== Equus caballus PDIA6 – Protein disulfide-isomerase A6 [A0A5F5PFG7] ==

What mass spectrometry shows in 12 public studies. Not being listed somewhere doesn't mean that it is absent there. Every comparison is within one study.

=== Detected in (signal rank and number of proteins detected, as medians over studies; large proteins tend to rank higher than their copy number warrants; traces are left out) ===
myofibroblasts | no. 110 of 3200 (1 study)
endometrium | no. 120 of 2000 (1 study)
yolk sac fluid | no. 85 of 660 (1 study)
articular cartilage | no. 330 of 3000 (1 study)
common digital extensor tendon | no. 410 of 3800 (1 study)
superficial digital flexor tendon | no. 470 of 4600 (1 study)
deep digital flexor tendon | no. 480 of 3900 (1 study)
right ventricle | no. 640 of 4600 (1 study)
dental pulp | no. 280 of 880 (1 study)
seminal plasma | no. 380 of 550 (1 study)
synovial fluid | no. 420 of 670 (1 study)
right atrium | no. 1000 of 3900 (2 studies, 550 to 1500)
left ventricle | no. 1100 of 3600 (2 studies, 590 to 1500)
left atrium | no. 1300 of 3100 (3 studies, 570 to 1300)

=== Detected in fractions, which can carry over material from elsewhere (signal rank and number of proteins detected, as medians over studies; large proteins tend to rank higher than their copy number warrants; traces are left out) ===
superficial digital flexor tendon, fascicles | no. 67 of 230 (1 study)
co-culture, culture medium | no. 170 of 600 (1 study)